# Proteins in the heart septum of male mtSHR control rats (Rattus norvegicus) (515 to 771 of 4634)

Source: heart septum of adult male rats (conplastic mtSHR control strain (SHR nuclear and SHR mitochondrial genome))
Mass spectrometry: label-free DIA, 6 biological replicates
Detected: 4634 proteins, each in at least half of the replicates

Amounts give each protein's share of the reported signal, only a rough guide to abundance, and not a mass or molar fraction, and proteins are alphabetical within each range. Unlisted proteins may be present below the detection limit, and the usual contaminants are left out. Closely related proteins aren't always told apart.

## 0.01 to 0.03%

| gene | accession | name |
| --- | --- | --- |
| Abcb8 | Q5RKI8 | Mitochondrial potassium channel ATP-binding subunit |
| Acad8 | A0A8I5ZQL5 | Acyl-CoA dehydrogenase family, member 8 |
| Aco1 | Q63270 | Cytoplasmic aconitate hydratase |
| Acot9 | F7ETS0 | Acyl-CoA thioesterase 9 |
| Actr1b | F7F067 | Actin related protein 1B |
| Actr3 | Q4V7C7 | Actin-related protein 3 |
| Adh5 | P12711 | Alcohol dehydrogenase class-3 |
| Adk | Q64640 | Adenosine kinase |
| Agrn | P25304 | Agrin |
| Ahcy | P10760 | Adenosylhomocysteinase |
| Aldh5a1 | P51650 | Succinate-semialdehyde dehydrogenase, mitochondrial |
| Aldh7a1 | Q64057 | Alpha-aminoadipic semialdehyde dehydrogenase |
| Anp32a | P49911 | Acidic leucine-rich nuclear phosphoprotein 32 family member A |
| Anxa1 | P07150 | Annexin A1 |
| Anxa3 | P14669 | Annexin A3 |
| Anxa4 | P55260 | Annexin A4 |
| Apoh | P26644 | Beta-2-glycoprotein 1 |
| Aprt | P36972 | Adenine phosphoribosyltransferase |
| Arhgdia | Q5XI73 | Rho GDP-dissociation inhibitor 1 |
| Arl8a | D3ZPP2 | ADP-ribosylation factor like GTPase 8A |
| Aspn | M0R5F1 | Asporin |
| Atad1 | Q505J9 | Outer mitochondrial transmembrane helix translocase |
| B0BNC9 | B0BNC9 | Quinone oxidoreductase-like protein 2 |
| Bag3 | A6IA08 | BAG cochaperone 3 |
| Bphl | F7FBS0 | Biphenyl hydrolase like |
| Bzw2 | Q9WTT7 | eIF5-mimic protein 1 |
| C1qbp | O35796 | Complement component 1 Q subcomponent-binding protein, mitochondrial |
| C9 | Q62930 | Complement component C9 |
| Calm1/Calm2/Calm3 | P0DP29 | Calmodulin-1 |
| Camk2d | P15791 | Calcium/calmodulin-dependent protein kinase type II subunit delta |
| Carhsp1 | Q9WU49 | Calcium-regulated heat stable protein 1 |
| Cav1 | P41350 | Caveolin-1 |
| Cavin4 | B1PRL5 | Caveolae-associated protein 4 |
| Cbr1 | P47727 | Carbonyl reductase [NADPH] 1 |
| Cct2 | Q5XIM9 | T-complex protein 1 subunit beta |
| Cct4 | Q7TPB1 | T-complex protein 1 subunit delta |
| Cct5 | Q68FQ0 | T-complex protein 1 subunit epsilon |
| Cct8 | D4ACB8 | T-complex protein 1 subunit theta |
| Cdc42 | Q8CFN2 | Cell division control protein 42 homolog |
| Cdh2 | Q9Z1Y3 | Cadherin-2 |
| Cfl1 | P45592 | Cofilin-1 |
| Cnrip1 | Q5M7A7 | CB1 cannabinoid receptor-interacting protein 1 |
| Coa3 | D3Z9I1 | Cytochrome c oxidase assembly factor 3 |
| Coq5 | Q4G064 | 2-methoxy-6-polyprenyl-1,4-benzoquinol methylase, mitochondrial |
| Coq6 | Q68FU7 | Ubiquinone biosynthesis monooxygenase COQ6, mitochondrial |
| Coro6 | Q920J3 | Coronin-6 |
| Cox6a2 | P10817 | Cytochrome c oxidase subunit 6A2, mitochondrial |
| Cox7a1 | M0R5K3 | Cytochrome c oxidase subunit 7A1, mitochondrial |
| Ctbp1 | Q9Z2F5 | C-terminal-binding protein 1 |
| Cyb5a | P00173 | Cytochrome b5 |
| Cyb5b | P04166 | Cytochrome b5 type B |
| Cyb5r1 | Q5EB81 | NADH-cytochrome b5 reductase 1 |
| Cyb5r3 | P20070 | NADH-cytochrome b5 reductase 3 |
| Dbi | P11030 | Acyl-CoA-binding protein |
| Ddah2 | Q6MG60 | Putative hydrolase DDAH2 |
| Dmac2l | Q5XIM4 | ATP synthase subunit s, mitochondrial |
| Dnaja2 | O35824 | DnaJ homolog subfamily A member 2 |
| Dnaja3 | A0A0G2K5E4 | DnaJ heat shock protein family (Hsp40) member A3 |
| Dnajc11 | A6IUF7 | DnaJ (Hsp40) homolog, subfamily C, member 11 |
| Dnm1l | O35303 | Dynamin-1-like protein |
| Dnpep | A0A8I6ABE2 | Aspartyl aminopeptidase |
| Dpt | B2RZ77 | Dermatopontin |
| Dstn | Q7M0E3 | Destrin |
| Dync1h1 | P38650 | Cytoplasmic dynein 1 heavy chain 1 |
| Dysf | A0A8I5ZKQ3 | Dysferlin |
| Eef1g | Q68FR6 | Elongation factor 1-gamma |
| Ehd4 | Q8R3Z7 | EH-domain containing 4 |
| Eif3a | Q1JU68 | Eukaryotic translation initiation factor 3 subunit A |
| Eif3j | A0JPM9 | Eukaryotic translation initiation factor 3 subunit J |
| ENSRNOG00000064589 | A0A8I6A4U0 | Ig-like domain-containing protein |
| ENSRNOG00000066814 | A0A8I5Y9R1 | Ig-like domain-containing protein |
| ENSRNOG00000067007 | A0A8I6A3Q1 | Ubiquitin-conjugating enzyme E2 variant 1 |
| ENSRNOG00000071189 | A0A8I6AK42 | Uncharacterized protein |
| Ephx2 | P80299 | Bifunctional epoxide hydrolase 2 |
| Fabp5 | P55053 | Fatty acid-binding protein 5 |
| Fhl1 | Q9WUH4 | Four and a half LIM domains protein 1 |
| Flot1 | Q9Z1E1 | Flotillin-1 |
| Flot2 | Q9Z2S9 | Flotillin-2 |
| Fn1 | P04937 | Fibronectin |
| Fundc2 | D3ZAQ0 | FUN14 domain-containing protein 2 |
| Gc | P04276 | Vitamin D-binding protein |
| Gcdh | A0A8I5ZN89 | Glutaryl-CoA dehydrogenase, mitochondrial |
| Gda | Q9WTT6 | Guanine deaminase |
| Gfm1 | Q07803 | Elongation factor G, mitochondrial |
| Glod4 | Q5I0D1 | Glyoxalase domain-containing protein 4 |
| Gnb2 | P54313 | Guanine nucleotide-binding protein G(I)/G(S)/G(T) subunit beta-2 |
| Gpd1l1 | D3ZAP9 | Glycerol-3-phosphate dehydrogenase |
| Gpx4 | P36970 | Phospholipid hydroperoxide glutathione peroxidase |
| Gstp1 | P04906 | Glutathione S-transferase P |
| Gyg1 | O08730 | Glycogenin-1 |
| Gys1 | A2RRU1 | Glycogen [starch] synthase, muscle |
| Hrg | Q99PS8 | Histidine-rich glycoprotein |
| Hsp90aa1 | P82995 | Heat shock protein HSP 90-alpha |
| Hsp90b1 | Q66HD0 | Endoplasmin |
| Hspb7 | Q9QUK5 | Heat shock protein beta-7 |
| Iars2 | A0A0G2K261 | isoleucine--tRNA ligase |
| Itga7 | Q63258 | Integrin alpha-7 |
| Itih3 | Q63416 | Inter-alpha-trypsin inhibitor heavy chain H3 |
| Itih4 | Q5EBC0 | Inter-alpha-trypsin inhibitor heavy chain 4 |
| Jph2 | Q2PS20 | Junctophilin-2 |
| Klhl41 | Q9ER30 | Kelch-like protein 41 |
| Kpnb1 | P52296 | Importin subunit beta-1 |
| Kyat3 | Q58FK9 | Kynurenine--oxoglutarate transaminase 3 |
| Lap3 | Q68FS4 | Cytosol aminopeptidase |
| Lman1 | Q62902 | Protein ERGIC-53 |
| Lmcd1 | Q6AYF2 | LIM and cysteine-rich domains 1 |
| Lmnb1 | P70615 | Lamin-B1 |
| LOC100361060 | D3ZZ95 | 60S ribosomal protein L36 |
| LOC100911361 | D4A6A2 | Heterogeneous nuclear ribonucleoprotein A3-like |
| Macroh2a1 | Q02874 | Core histone macro-H2A.1 |
| Map4 | Q5M7W5 | Microtubule-associated protein 4 |
| Mif | P30904 | Macrophage migration inhibitory factor |
| Mlip | A0A096MK47 | Muscular LMNA-interacting protein |
| Mmut | D3ZKG1 | Methylmalonyl-CoA mutase, mitochondrial |
| Mtx2 | Q5U1Z9 | Metaxin 2 |
| Mug1 | Q03626 | Murinoglobulin-1 |
| Mvp | Q62667 | Major vault protein |
| Myh9 | Q62812 | Myosin-9 |
| Myl4 | P17209 | Myosin light chain 4 |
| Mylk3 | E9PT87 | Myosin light chain kinase 3 |
| Naca | M0R9L0 | Nascent polypeptide associated complex subunit alpha |
| Nampt | Q80Z29 | Nicotinamide phosphoribosyltransferase |
| Nceh1 | B2GV54 | Neutral cholesterol ester hydrolase 1 |
| Ndufab1 | D3ZF13 | Acyl carrier protein |
| Nid1 | P08460 | Nidogen-1 |
| Nit2 | Q497B0 | Omega-amidase NIT2 |
| Npepps | F1M9V7 | Aminopeptidase |
| Nup54 | P70582 | Nuclear pore complex protein Nup54 |
| Ociad1 | Q5XIG4 | OCIA domain-containing protein 1 |
| Ogn | D3ZVB7 | Mimecan |
| Opa3 | A0A8I6AQB7 | Optic atrophy 3 (autosomal recessive, with chorea and spastic paraplegia) |
| Pabpc4 | G3V9N0 | Polyadenylate-binding protein |
| Pacsin2 | Q9QY17 | Protein kinase C and casein kinase substrate in neurons 2 protein |
| Pcbp1 | A0A8I6AH91 | Poly(rC) binding protein 1 |
| Pcmt1 | P22062 | Protein-L-isoaspartate(D-aspartate) O-methyltransferase |
| Pcyt2 | O88637 | Ethanolamine-phosphate cytidylyltransferase |
| Pdlim1 | P52944 | PDZ and LIM domain protein 1 |
| Pdp1 | O88483 | [Pyruvate dehydrogenase [acetyl-transferring]]-phosphatase 1, mitochondrial |
| Pecr | Q9WVK3 | Peroxisomal trans-2-enoyl-CoA reductase |
| Pgd | P85968 | 6-phosphogluconate dehydrogenase, decarboxylating |
| Pgm5 | D3ZVR9 | Phosphoglucomutase-like protein 5 |
| Pgp | D3ZDK7 | Glycerol-3-phosphate phosphatase |
| Phyh | P57093 | Phytanoyl-CoA dioxygenase, peroxisomal |
| Pmpca | P20069 | Mitochondrial-processing peptidase subunit alpha |
| Pnp | P85973 | Purine nucleoside phosphorylase |
| Popdc2 | Q6P722 | Popeye domain containing 2 |
| Ppib | P24368 | Peptidyl-prolyl cis-trans isomerase B |
| Ppp1cb | P62142 | Serine/threonine-protein phosphatase PP1-beta catalytic subunit |
| Ppp1r12b | A0A8I6A6B6 | Protein phosphatase 1 regulatory subunit |
| Prps1 | P60892 | Ribose-phosphate pyrophosphokinase 1 |
| Psma1 | P18420 | Proteasome subunit alpha type-1 |
| Psma4 | P21670 | Proteasome subunit alpha type-4 |
| Psma6 | P60901 | Proteasome subunit alpha type-6 |
| Psmb3 | P40112 | Proteasome subunit beta type-3 |
| Psmb4 | P34067 | Proteasome subunit beta type-4 |
| Psmc3 | Q63569 | 26S proteasome regulatory subunit 6A |
| Psmc4 | Q63570 | 26S proteasome regulatory subunit 6B |
| Psmd14 | Q4V8E2 | Proteasome (Prosome, macropain) 26S subunit, non-ATPase, 14 |
| Psmg2 | D3ZAQ4 | Proteasome assembly chaperone 2 |
| Pygl | P09811 | Glycogen phosphorylase, liver form |
| Q642A4 | Q642A4 | UPF0598 protein C8orf82 homolog |
| Rab1A | Q6NYB7 | Ras-related protein Rab-1A |
| Rab5c | B0BNK1 | RAB5C, member RAS oncogene family |
| Rack1 | P63245 | Small ribosomal subunit protein RACK1 |
| Rhoc | A0A8I6AN62 | Ras homolog family member C |
| Rpl11 | P62914 | Large ribosomal subunit protein uL5 |
| Rpl13 | P41123 | Large ribosomal subunit protein eL13 |
| Rpl15 | P61314 | Large ribosomal subunit protein eL15 |
| Rpl23 | P62832 | Large ribosomal subunit protein uL14 |
| Rpl24 | P83732 | Large ribosomal subunit protein eL24 |
| Rpl27 | P61354 | Large ribosomal subunit protein eL27 |
| Rpl30 | P62890 | Large ribosomal subunit protein eL30 |
| Rpl36a | P83883 | Large ribosomal subunit protein eL42 |
| Rpl3l | D4A9G1 | Ribosomal protein L3-like |
| Rpl4-ps1 | A0A8I6ASF5 | Similar to 60S ribosomal protein L4 (L1) |
| Rpl7 | P05426 | Large ribosomal subunit protein uL30 |
| Rpl7a | P62425 | Large ribosomal subunit protein eL8 |
| Rpl8 | P62919 | Large ribosomal subunit protein uL2 |
| Rpl9 | P17077 | Large ribosomal subunit protein uL6 |
| Rplp0 | P19945 | Large ribosomal subunit protein uL10 |
| Rps10 | P63326 | Small ribosomal subunit protein eS10 |
| Rps11 | P62282 | Small ribosomal subunit protein uS17 |
| Rps17 | P04644 | Small ribosomal subunit protein eS17 |
| Rps2 | P27952 | Small ribosomal subunit protein uS5 |
| Rps20 | P60868 | Small ribosomal subunit protein uS10 |
| Rps21 | P05765 | Small ribosomal subunit protein eS21 |
| Rps28 | P62859 | Small ribosomal subunit protein eS28 |
| Rps5 | P24050 | Small ribosomal subunit protein uS7 |
| Rps8 | P62243 | Small ribosomal subunit protein eS8 |
| Rras | D3Z8L7 | Ras-related protein R-Ras |
| Rtn2 | Q6WN19 | Reticulon-2 |
| Rtn4 | Q9JK11 | Reticulon-4 |
| Rtn4ip1 | A6K6W3 | Reticulon 4 interacting protein 1 |
| Sar1b | Q5HZY2 | Small COPII coat GTPase SAR1B |
| Sccpdh | Q6AY30 | Saccharopine dehydrogenase-like oxidoreductase |
| Sdhc | Q641Z9 | Succinate dehydrogenase cytochrome b560 subunit, mitochondrial |
| Serpina3l | P05544 | Serine protease inhibitor A3L |
| Serpinb6a | A0A8I6A6H8 | Serpin B6 |
| Sfpq | A0A8I6GFD8 | Splicing factor proline and glutamine rich |
| Sgcb | D4A5E5 | Beta-sarcoglycan |
| Slc2a4 | P19357 | Solute carrier family 2, facilitated glucose transporter member 4 |
| Slc8a1 | Q01728 | Sodium/calcium exchanger 1 |
| Smim20 | C0HLM6 | Small integral membrane protein 20 |
| Snta1 | A0A8J8Y1B9 | Syntrophin, alpha 1 |
| Sntb1 | D3ZWC6 | Syntrophin, beta 1 |
| Sorbs2 | O35413 | Sorbin and SH3 domain-containing protein 2 |
| Spta1 | D4A678 | Spectrin, alpha, erythrocytic 1 |
| Stip1 | O35814 | Stress-induced-phosphoprotein 1 |
| Synpo2 | D4A702 | Synaptopodin-2 |
| Synpo2l | D3ZZ68 | Synaptopodin 2-like |
| Tagln2 | Q5XFX0 | Transgelin-2 |
| Taldo1 | Q9EQS0 | Transaldolase |
| Timm13 | P62076 | Mitochondrial import inner membrane translocase subunit Tim13 |
| Timm44 | O35094 | Mitochondrial import inner membrane translocase subunit TIM44 |
| Tln2 | A0A8I5Y6H9 | Talin 2 |
| Tmem11 | B0BN86 | Transmembrane protein 11, mitochondrial |
| Tmem143 | D3ZSD8 | Transmembrane protein 143 |
| Tmem38a | A6ZIQ8 | Trimeric intracellular cation channel type A |
| Tmsb4x | P62329 | Thymosin beta-4 |
| Tns1 | A0A8I6A4G0 | Tensin 1 |
| Tomm20 | Q62760 | Mitochondrial import receptor subunit TOM20 homolog |
| Tuba8 | Q6AY56 | Tubulin alpha-8 chain |
| Tubb5 | P69897 | Tubulin beta-5 chain |
| Twf2 | B0BMY7 | Twinfilin actin-binding protein 2 |
| Txnl1 | Q920J4 | Thioredoxin-like protein 1 |
| Txnrd2 | Q9Z0J5 | Thioredoxin reductase 2, mitochondrial |
| Uba1 | Q5U300 | Ubiquitin-like modifier-activating enzyme 1 |
| Ube2d3/Ube2d2 | P61078 | Ubiquitin-conjugating enzyme E2 D3 |
| Ube2l3 | D3Z8W5 | E2 ubiquitin-conjugating enzyme |
| Ube2m | A0A8I5ZYZ8 | Ubiquitin-conjugating enzyme E2M |
| Ube2v2 | Q7M767 | Ubiquitin-conjugating enzyme E2 variant 2 |
| Uqcrh | Q5M9I5 | Cytochrome b-c1 complex subunit 6, mitochondrial |
| Utrn | G3V7L1 | Utrophin |
| Vnn1 | Q4KLZ0 | Pantetheinase |
| Vps35 | G3V8A5 | Vacuolar protein sorting-associated protein 35 |
| Vtn | Q7TQ11 | Aa1018 |
| Ywhaq | P68255 | 14-3-3 protein theta |

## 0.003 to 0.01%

| gene | accession | protein name |
| --- | --- | --- |
| Cap2 | P52481 | Adenylyl cyclase-associated protein 2 |
| Capn2 | Q07009 | Calpain-2 catalytic subunit |
| Cct3 | Q6P502 | T-complex protein 1 subunit gamma |
| Dynll2 | Q78P75 | Dynein light chain 2, cytoplasmic |
| Lgals5 | P47967 | Galectin-5 |
| Myl12b | P18666 | Myosin regulatory light chain 12B |
| Pafah1b2 | O35264 | Platelet-activating factor acetylhydrolase IB subunit alpha2 |
| Prkar2a | P12368 | cAMP-dependent protein kinase type II-alpha regulatory subunit |
| Psme2 | Q63798 | Proteasome activator complex subunit 2 |
| Rab14 | P61107 | Ras-related protein Rab-14 |
| Rpl18a | P62718 | Large ribosomal subunit protein eL20 |
| Rpl26 | P12749 | Large ribosomal subunit protein uL24 |
| Rpl31 | P62902 | Large ribosomal subunit protein eL31 |
| Rpl4 | P50878 | Large ribosomal subunit protein uL4 |
| Rps27 | Q71TY3 | Small ribosomal subunit protein eS27 |
| Rras2 | Q5BJU0 | RAS related 2 |
| Sntb2 | D3ZMX6 | Syntrophin, beta 2 |
| Tcp1 | P28480 | T-complex protein 1 subunit alpha |
| Tubb2a | P85108 | Tubulin beta-2A chain |
| Usp5 | D3ZVQ0 | Ubiquitin carboxyl-terminal hydrolase |